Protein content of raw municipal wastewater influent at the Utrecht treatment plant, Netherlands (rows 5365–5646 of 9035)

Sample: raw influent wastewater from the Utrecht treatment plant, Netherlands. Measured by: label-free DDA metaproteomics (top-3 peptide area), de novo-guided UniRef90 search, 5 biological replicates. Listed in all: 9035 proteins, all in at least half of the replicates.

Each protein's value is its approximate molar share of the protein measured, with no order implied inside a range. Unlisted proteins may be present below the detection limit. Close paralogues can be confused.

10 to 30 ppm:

| id | name | organism |
| --- | --- | --- |
| A0A031LIS0 | 5-methyltetrahydropteroyltriglutamate--homocysteine methyltransferase |  |
| A0A096KK15 | Solute-binding protein family 5 domain-containing protein |  |
| A0A096KMQ6 | Triosephosphate isomerase |  |
| A0A0F5AMK6 | Phospho-2-dehydro-3-deoxyheptonate aldolase |  |
| A0A0F5AQL3 | Malate dehydrogenase |  |
| A0A0Q8TNJ5 | Transporter |  |
| A0A0T2YZI3 | 3-hydroxyacyl-CoA dehydrogenase |  |
| A0A0U3TQI7 | DNA gyrase subunit A |  |
| A0A0W7TXP0 | Small ribosomal subunit protein uS11 |  |
| A0A145X4L3 | Large ribosomal subunit protein bL21 |  |
| A0A173RAE7 | Triosephosphate isomerase |  |
| A0A174BSC9 | Inosine-5'-monophosphate dehydrogenase |  |
| A0A1A7KMU6 | Small ribosomal subunit protein uS2 |  |
| A0A1C5M3Y4 | IMP cyclohydrolase |  |
| A0A1C6CVV4 | Oligopeptide-binding protein AppA |  |
| A0A1D9CXG8 | TerD domain-containing protein |  |
| A0A1G8PSV0 | Pyruvate:ferredoxin oxidoreductase |  |
| A0A1G9GMR5 | Ribosome-binding ATPase YchF |  |
| A0A1H7IXG1 | Acetyl-CoA acetyltransferase |  |
| A0A1H9BB36 | IMP cyclohydrolase-like protein |  |
| A0A1N6ZS25 | Small ribosomal subunit protein uS11 |  |
| A0A1Q3N5U1 | Long-chain fatty acid--CoA ligase |  |
| A0A1Q6PWC8 | ABC transporter substrate-binding protein |  |
| A0A1U7EBI0 | Pyruvate dehydrogenase E1 component subunit alpha |  |
| A0A1Y4FE60 | Small ribosomal subunit protein uS7 |  |
| A0A1Y5DV63 | Acetolactate synthase large subunit |  |
| A0A241V4E1 | DNA gyrase subunit A |  |
| A0A255RII9 | Large ribosomal subunit protein bL12 |  |
| A0A255SQF2 | Aspartate-semialdehyde dehydrogenase |  |
| A0A2K2U0Z5 | Inosine monophosphate cyclohydrolase |  |
| A0A2M6V0X4 | Polyribonucleotide nucleotidyltransferase |  |
| A0A2M6VLJ9 | Aspartate-semialdehyde dehydrogenase |  |
| A0A316P2M1 | Pyruvate:ferredoxin (Flavodoxin) oxidoreductase |  |
| A0A385N4E5 | Methionine synthase |  |
| A0A395YDY0 | Inosine monophosphate cyclohydrolase |  |
| A0A3C0VUG4 | Inosine monophosphate cyclohydrolase |  |
| A0A3D1YAL5 | Flagellin |  |
| A0A3R6Q0E2 | Pyruvate phosphate dikinase |  |
| A0A416GIB5 | Aspartate-semialdehyde dehydrogenase |  |
| A0A416JQY4 | Inosine monophosphate cyclohydrolase |  |
| A0A494T2R2 | Flagellar hook protein FlgE |  |
| A0A4Q4H0F4 | Methionine synthase |  |
| A0A4Q5VLP6 | Methionine synthase |  |
| A0A4S2AFW4 | Small ribosomal subunit protein uS5 |  |
| A0A520D2K3 | 60 kDa chaperonin |  |
| A0A522M8E5 | Elongation factor G |  |
| A0A5C9CQ46 | Aspartate-semialdehyde dehydrogenase |  |
| A0A653RN04 | Outer membrane porin F |  |
| A0A7L5Y4D2 | Multifunctional fusion protein |  |
| A0A7S5EYL0 | IGH c3333_heavy_IGHV3-23_IGHD6-13_IGHJ4 | Homo sapiens |
| A0A7Y1BGF3 | Large ribosomal subunit protein bL28 |  |
| A0A812XZL8 | Small ribosomal subunit protein uS3c |  |
| A0A8C2QVC4 | Elongation factor 1-alpha 2 | Capra hircus |
| A0A923W7N8 | 60 kDa chaperonin |  |
| A0A927Z6T9 | Inosine monophosphate cyclohydrolase |  |
| A0A932WWX1 | Leucine--tRNA ligase |  |
| A0A935GY80 | Branched-chain amino acid ABC transporter substrate-binding protein |  |
| A0A970D7R6 | TonB-dependent receptor |  |
| A0A9D9VSQ6 | OmpA family protein |  |
| A0AA96ZE02 | Phosphate-binding protein |  |
| A0AAA9SB37 | Four and a half LIM domains 1 |  |
| AACT_1539 | Beta-barrel assembly machinery complex BamA/YaeT protein | Arcobacter acticola |
| AACT_2198 | Saccharopine dehydrogenase-like protein | Arcobacter acticola |
| acs | Acetyl-coenzyme A synthetase | Parazoarcus communis |
| AOY20_11510 | 5-methyltetrahydropteroyltriglutamate--homocysteine methyltransferase | Acinetobacter equi |
| argG | Argininosuccinate synthase | Aliarcobacter butzleri |
| asd | Aspartate-semialdehyde dehydrogenase | Simplicispira suum |
| asd | Aspartate-semialdehyde dehydrogenase | Phocaeicola coprocola |
| asd | Aspartate-semialdehyde dehydrogenase | Candidatus Caccoplasma merdipullorum |
| asd | Aspartate-semialdehyde dehydrogenase | Variovorax gossypii |
| asd | Aspartate-semialdehyde dehydrogenase | Paracidovorax valerianellae |
| asd | Aspartate-semialdehyde dehydrogenase | Oryzisolibacter propanilivorax |
| asd | Aspartate-semialdehyde dehydrogenase | Pulveribacter suum |
| asd | Aspartate-semialdehyde dehydrogenase | Hydrogenophaga crassostreae |
| asd | Aspartate-semialdehyde dehydrogenase | Ramlibacter rhizophilus |
| asd | Aspartate-semialdehyde dehydrogenase | Ottowia oryzae |
| asd | Aspartate-semialdehyde dehydrogenase | Extensimonas vulgaris |
| asd | Aspartate-semialdehyde dehydrogenase | Hylemonella gracilis |
| asd | aspartate-semialdehyde dehydrogenase | Comamonas antarctica |
| asd | Aspartate-semialdehyde dehydrogenase | Paraprevotella xylaniphila |
| asd | Aspartate-semialdehyde dehydrogenase | Pseudoprevotella muciniphila |
| aspC1 | Aminotransferase | Flavobacterium branchiophilum |
| atpA | ATP synthase subunit alpha | Stutzerimonas stutzeri |
| atpA | ATP synthase subunit alpha | Paenibacillus beijingensis |
| atpA | ATP synthase subunit alpha | Quisquiliibacterium transsilvanicum |
| ATR_1700 | CoA ester lyase | Aliarcobacter trophiarum |
| BAA97_p0123 | Cobalamin-independent methionine synthase MetE C-terminal/archaeal domain-containing protein | Acinetobacter lwoffii |
| Bache_0805 | Succinate dehydrogenase subunit B | Bacteroides helcogenes |
| Bache_1880 | Ferritin | Bacteroides helcogenes |
| BBP83_08285 | 5-methyltetrahydropteroyltriglutamate--homocysteine methyltransferase | Acinetobacter celticus |
| BDI_2653 | DUF6383 domain-containing protein | Parabacteroides distasonis |
| BETA1 | Conglutin beta 1 | Lupinus angustifolius |
| BHF72_0981 | OmpA family protein | Cloacibacterium normanense |
| BKM63_07170 | Cold-shock DNA-binding protein family | Flavobacterium johnsoniae |
| C3729_05135 | TonB-dependent receptor | Cloacibacterium normanense |
| C801_00203 | Xylose isomerase-like TIM barrel domain-containing protein | Bacteroides uniformis |
| C802_00516 | Uncharacterized protein | Phocaeicola sartorii |
| CBP36_16150 | Porin | Acidovorax carolinensis |
| ccpA | Catabolite control protein A | Trichococcus flocculiformis |
| CCS | Capsanthin/capsorubin synthase, chromoplastic | Capsicum annuum |
| CE91St7_44730 | DUF3869 domain-containing protein | Phocaeicola dorei |
| CLOHYLEM_06951 | IMP cyclohydrolase-like protein | [Clostridium] hylemonae |
| CP963_11200 | Fructose-bisphosphate aldolase | Arcobacter cloacae |
| CRU91_01750 | OmpA-like domain-containing protein | Aliarcobacter vitoriensis |
| CRV08_05185 | Campylo_MOMP domain-containing protein | Halarcobacter ebronensis |
| CSX02_07280 | Inosine monophosphate cyclohydrolase | Agathobacter ruminis |
| D7V21_06965 | Methionine synthase | Acinetobacter guerrae |
| DRW41_05655 | Glutamate dehydrogenase | Neobacillus piezotolerans |
| DW028_00400 | Methylmalonyl-CoA carboxyltransferase 5S subunit | Agathobacter rectalis |
| DW150_09300 | Cell surface protein | Phocaeicola vulgatus |
| DW250_02235 | DUF4988 domain-containing protein | Segatella copri |
| DWX04_04510 | DUF3869 domain-containing protein | Phocaeicola vulgatus |
| E5VAD0 | TonB dependent receptor |  |
| E8Q35_08015 | Porin | Aeromonas veronii |
| EDD59_1488 | IMP cyclohydrolase | Muricomes intestini |
| EEF1A2 | Elongation factor 1-alpha 2 | Bison bison |
| EEF1A2 | Elongation factor 1-alpha 2 | Homo sapiens |
| EGF | Pro-epidermal growth factor | Homo sapiens |
| EII33_09910 | G protein gamma domain-containing protein | Prevotella heparinolytica |
| ERS852395_01979 | IMP cyclohydrolase | Blautia obeum |
| ERS852395_02064 | Uncharacterized protein | Blautia obeum |
| ERS852502_00363 | IMP cyclohydrolase | [Ruminococcus] torques |
| ES754_08435 | DUF2382 domain-containing protein | Psychrobacter frigidicola |
| F1MR86 | Four and a half LIM domains 1 |  |
| F7KRH0 | Inosine monophosphate cyclohydrolase-like domain-containing protein |  |
| F900_01456 | Cobalamin-independent methionine synthase MetE C-terminal/archaeal domain-containing protein | Acinetobacter modestus |
| fba | Fructose-bisphosphate aldolase | Streptococcus pyogenes |
| fbaA | Fructose-bisphosphate aldolase | Candidatus Hoaglandella endobia |
| FHR87_000624 | Outer membrane protein TolC | Azomonas macrocytogenes |
| FP2_27550 | Uncharacterized protein | Faecalibacterium prausnitzii |
| fusA | Elongation factor G | Pseudolactococcus piscium |
| G114_02459 | Aldehyde-alcohol dehydrogenase | Aeromonas diversa |
| gap | Glyceraldehyde-3-phosphate dehydrogenase | Schlesneria paludicola |
| GAP47_03985 | Chromosome segregation protein SMC | Bacteroides uniformis |
| GAY12_22540 | SusC/RagA family TonB-linked outer membrane protein | Phocaeicola vulgatus |
| gdhA | Glutamate dehydrogenase | Anaerocolumna chitinilytica |
| GFK26_12785 | Substrate-binding domain-containing protein | Variovorax paradoxus |
| GLUA2 | Glutelin type-A 2 | Oryza sativa |
| gpmI | 2 3-bisphosphoglycerate-independent phosphoglycerate mutase | Trichococcus ilyis |
| groEL | Chaperonin GroEL | Bacteroides helcogenes |
| groEL | Chaperonin GroEL | Permianibacter aggregans |
| groL | Chaperonin GroEL | Borborobacter arsenicus |
| GSF12_04065 | Long-chain fatty acid transporter | Faucicola osloensis |
| H0PZ06 | Isocitrate lyase |  |
| H0Q2D4 | Cytochrome cd1 nitrite reductase |  |
| H2FZZ8 | Small ribosomal subunit protein uS11 |  |
| H6A13_06420 | IMP cyclohydrolase | Mordavella massiliensis |
| H9914_14365 | Iron-containing alcohol dehydrogenase | Candidatus Blautia avicola |
| HMPREF9473_02386 | UPF0210 protein HMPREF9473_02386 | Hungatella hathewayi |
| IGL@ | IGL@ protein | Homo sapiens |
| ilvC | Acetohydroxy-acid isomeroreductase | Bacteroides caecimuris |
| IMA1 | Alpha-amylase inhibitor 0.28 | Triticum aestivum |
| K8W02_08050 | Chromosome partition protein Smc | Mediterranea massiliensis |
| KRT27 | Keratin, type I cytoskeletal 27 | Homo sapiens |
| leuS | Leucine--tRNA ligase | Aliarcobacter cibarius |
| lpdA | Dihydrolipoyl dehydrogenase | Trichococcus shcherbakoviae |
| mmgC_3 | Acyl-CoA dehydrogenase | Psychrobacter piechaudii |
| MYH1 | Myosin heavy chain 1 | Pan troglodytes |
| NHF51_07220 | Porin | Aeromonas encheleia |
| nrdA | Ribonucleoside-diphosphate reductase | Aliarcobacter cibarius |
| ompN | Outer membrane pore protein N non-specific | Xenorhabdus bovienii |
| ORM2 | Alpha-1-acid glycoprotein | Pan troglodytes |
| pgk | Phosphoglycerate kinase | Faecalibacterium duncaniae |
| phbB | Acetoacetyl-CoA reductase | Ramlibacter pinisoli |
| PMF13cell1_02528 | Inosine monophosphate cyclohydrolase-like domain-containing protein | Blautia producta |
| purD | Phosphoribosylamine--glycine ligase | Aliarcobacter cryaerophilus |
| R5M2W0 | Aspartate-semialdehyde dehydrogenase |  |
| R5Q268 | Aspartate-semialdehyde dehydrogenase |  |
| R6M486 | ATP synthase subunit alpha |  |
| R7I3X5 | Rubrerythrin |  |
| R7I412 | Elongation factor Tu |  |
| R9MLK3 | Carbohydrate ABC transporter substrate-binding protein |  |
| R9MY10 | Elongation factor Tu |  |
| RAG2 | Seed allergenic protein RAG2 | Oryza sativa |
| rho | Transcription termination factor Rho | Acinetobacter baylyi |
| RHOM_08555 | GGGtGRT protein | Roseburia hominis |
| ribH | 6,7-dimethyl-8-ribityllumazine synthase | Acinetobacter baylyi |
| RJG54_00925 | Flagellin | Arcobacter sp. AZ-2023 |
| rplA | Large ribosomal subunit protein uL1 | Escherichia coli |
| rplD | Large ribosomal subunit protein uL4 | Faecalibacterium prausnitzii |
| rplD | Large ribosomal subunit protein uL4 | Moraxella macacae |
| rplE | Large ribosomal subunit protein uL5 | Acinetobacter calcoaceticus |
| rplL | Large ribosomal subunit protein bL12 | Candidatus Enterocloster excrementigallinarum |
| rplL | Large ribosomal subunit protein bL12 | Segatella oulorum |
| rpoB | DNA-directed RNA polymerase subunit beta | Faecalibacterium prausnitzii |
| rpoB | DNA-directed RNA polymerase subunit beta | Acidovorax ebreus |
| rpoC | DNA-directed RNA polymerase subunit beta' | Pustulibacterium marinum |
| rpoC | DNA-directed RNA polymerase subunit beta' | Herbinix hemicellulosilytica |
| rpsC | Small ribosomal subunit protein uS3 | Acinetobacter ursingii |
| rpsD | Small ribosomal subunit protein uS4 | Pseudomonas fluorescens |
| rpsG | Small ribosomal subunit protein uS7 | Flavobacterium suncheonense |
| rpsH | Small ribosomal subunit protein uS8 | Trichococcus ilyis |
| rpsK | Small ribosomal subunit protein uS11 | Aeromonas schubertii |
| rpsK | Small ribosomal subunit protein uS11 | Tolumonas auensis |
| rpsK | 30S ribosomal protein S11 | Arcobacter suis |
| rpsK | Small ribosomal subunit protein uS11 | Oceanisphaera arctica |
| rpsK | Small ribosomal subunit protein uS11 | Oceanimonas baumannii |
| rpsK | Small ribosomal subunit protein uS11 | Zobellella denitrificans |
| rpsP | Small ribosomal subunit protein bS16 | Elizabethkingia anophelis |
| rpsP | Small ribosomal subunit protein bS16 | Cloacibacterium normanense |
| RTO_29260 | IMP cyclohydrolase-like protein | [Ruminococcus] torques |
| RUMCAL_00654 | L-fucose isomerase C-terminal domain-containing protein | Ruminococcus callidus |
| SAMN02745243_03531 | IMP cyclohydrolase-like protein | Hespellia stercorisuis |
| SAMN05421875_106130 | Outer membrane protein (Porin) | Acidovorax soli |
| SAMN05428957_101287 | Dihydrolipoyl dehydrogenase | Oryzisolibacter propanilivorax |
| SAMN05518683_12346 | Flagellin | Salibacterium halotolerans |
| serC | Phosphoserine aminotransferase | Phocaeicola coprophilus |
| SRAA_1698 | aspartate-semialdehyde dehydrogenase | Serpentinimonas raichei |
| TNNC1 | Troponin C, slow skeletal and cardiac muscles | Homo sapiens |
| TNNC1 | Troponin C slow skeletal and cardiac muscles | Capra hircus |
| tsaA | Putative peroxiredoxin | Flavobacterium succinicans |
| tuf | Elongation factor Tu | Sneathia vaginalis |
| UniRef100_UPI00047150A9 | response regulator transcription factor |  |
| UniRef100_UPI000E306AB1 | 30S ribosomal protein S11 |  |
| UniRef100_UPI0011E020A5 | flagellin |  |
| UniRef100_UPI0013D05732 | phosphoenolpyruvate carboxykinase (ATP) |  |
| UniRef100_UPI00166BD16C | 30S ribosomal protein S11 |  |
| UniRef100_UPI00166F02B3 | 30S ribosomal protein S7 |  |
| UniRef100_UPI0018A10F1E | DUF3869 domain-containing protein |  |
| UniRef100_UPI00195C0257 | 30S ribosomal protein S11 |  |
| UniRef100_UPI001D063118 | DUF3869 domain-containing protein |  |
| UniRef100_UPI001EDECEAE | DUF3869 domain-containing protein |  |
| UniRef100_UPI001F4675E6 | SusC/RagA family TonB-linked outer membrane protein |  |
| UniRef100_UPI0020304175 | aspartate-semialdehyde dehydrogenase |  |
| UniRef100_UPI0022DEB065 | aspartate-semialdehyde dehydrogenase |  |
| UniRef100_UPI0022E39897 | aspartate-semialdehyde dehydrogenase |  |
| UniRef100_UPI00234DD3EE | DUF3869 domain-containing protein |  |
| UniRef100_UPI0023C5E26A | molecular chaperone DnaK |  |
| UniRef100_UPI0023EFB70D | aspartate-semialdehyde dehydrogenase |  |
| UniRef100_UPI002432A296 | aspartate-semialdehyde dehydrogenase |  |
| UniRef100_UPI00259CFD75 | hypothetical protein |  |
| UniRef100_UPI00266EE310 | aspartate-semialdehyde dehydrogenase |  |
| UniRef100_UPI00273DB335 | 30S ribosomal protein S11 |  |
| UniRef100_UPI00284C2A3E | SusC/RagA family TonB-linked outer membrane protein |  |
| UniRef100_UPI0029B4C98D | flagellin |  |
| UniRef100_UPI002B476E53 | 1 4-alpha-glucan branching protein GlgB |  |
| UniRef100_UPI002FC856C9 | porin |  |
| UniRef90_UPI00001CE30D | Troponin C slow skeletal and cardiac muscles |  |
| UniRef90_UPI0001A5EF62 | Troponin C slow skeletal and cardiac muscles |  |
| UniRef90_UPI000570EF33 | aspartate-semialdehyde dehydrogenase |  |
| UniRef90_UPI00063F6DD9 | cold-shock protein |  |
| UniRef90_UPI00083020F9 | 30S ribosomal protein S2 |  |
| UniRef90_UPI000EB692F2 | catalase |  |
| UniRef90_UPI00115C251A | formate--tetrahydrofolate ligase |  |
| UniRef90_UPI00119FEBB6 | aspartate-semialdehyde dehydrogenase |  |
| UniRef90_UPI001296C7B9 | biopolymer transporter ExbD |  |
| UniRef90_UPI001314B448 | ubiquitin-like protein |  |
| UniRef90_UPI00156D61B0 | hypothetical protein |  |
| UniRef90_UPI0015D0D20D | methionine synthase |  |
| UniRef90_UPI00189BEE91 | Ig-like domain-containing protein |  |
| UniRef90_UPI00193326AD | hypothetical protein |  |
| UniRef90_UPI001BFEEC79 | 1D12 Light chain |  |
| UniRef90_UPI001D064CE2 | IMP cyclohydrolase |  |
| UniRef90_UPI001DF00017 | sulfide/dihydroorotate dehydrogenase-like FAD/NAD-binding protein |  |
| UniRef90_UPI001E3A13B7 | PL29 family lyase N-terminal domain-containing protein |  |
| UniRef90_UPI001F1563CB | porin OmpC |  |
| UniRef90_UPI001FB01BD7 | aspartate-semialdehyde dehydrogenase |  |
| UniRef90_UPI001FEB1AFF | phosphoenolpyruvate carboxykinase (ATP) |  |
| UniRef90_UPI00201063E4 | OmpA family protein |  |
| UniRef90_UPI00210938FF | IMP cyclohydrolase |  |
| UniRef90_UPI0021C915A4 | methionine synthase |  |
| UniRef90_UPI00222839F8 | biopolymer transporter ExbD |  |
| UniRef90_UPI00222F536F | DUF4988 domain-containing protein |  |
| UniRef90_UPI0023D49BD7 | hypothetical protein |  |
| UniRef90_UPI0023E22F4F | pancreatic alpha-amylase-like |  |
| UniRef90_UPI0025A39F92 | hypothetical protein |  |
| UniRef90_UPI0025D89236 | MetQ/NlpA family ABC transporter substrate-binding protein |  |
| UniRef90_UPI0025F58F82 | pyridoxal phosphate-dependent aminotransferase |  |
| UniRef90_UPI00260997C7 | phosphopyruvate hydratase |  |
| UniRef90_UPI00260BD0A5 | type I glyceraldehyde-3-phosphate dehydrogenase |  |
| UniRef90_UPI002612E67D | ferritin |  |
| UniRef90_UPI00261A065B | 50S ribosomal protein L5 |  |
| UniRef90_UPI00264A3FFC | methionine synthase |  |
| UniRef90_UPI00265A96CD | 50S ribosomal protein L23 |  |
| UniRef90_UPI002C47C2E5 | YadA C-terminal domain-containing protein |  |
| UniRef90_UPI002D1ECA69 | 2 3 4 5-tetrahydropyridine-2 6-dicarboxylate N-succinyltransferase |  |
| UniRef90_UPI002D8053A1 | type I glyceraldehyde-3-phosphate dehydrogenase |  |
| UniRef90_UPI002E2E8A52 | Troponin C slow skeletal and cardiac muscles |  |
| UniRef90_UPI002E791AEF | 2-isopropylmalate synthase |  |
| UniRef90_UPI002FC6B24E | pyruvate:ferredoxin (flavodoxin) oxidoreductase |  |
| VTG2 | Vitellogenin-2 | Gallus gallus |
| xecA1 | 2-hydroxypropyl-CoM lyase | Moraxella lacunata |